# BCL10 immune signaling adaptor (BCL10) in Chlorocebus sabaeus [A0A0D9S6V4]

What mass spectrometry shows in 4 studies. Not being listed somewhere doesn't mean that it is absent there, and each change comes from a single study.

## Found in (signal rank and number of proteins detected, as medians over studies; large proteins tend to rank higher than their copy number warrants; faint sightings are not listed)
• COS-7 cells  #2000 of 7900 (1 study)
• Vero E6 cells  #1700 of 5100 (2 studies, 1400 to 2000)
• Vero E6 cells (Chlorocebus sabaeus with Severe acute respiratory syndrome coronavirus 2)  #2000 of 4400 (3 studies, 1200 to 3000)

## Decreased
• SARS-CoV-2 infection (24 h) vs mock, in Vero E6 African green monkey kidney cells: 1.5x (n=3)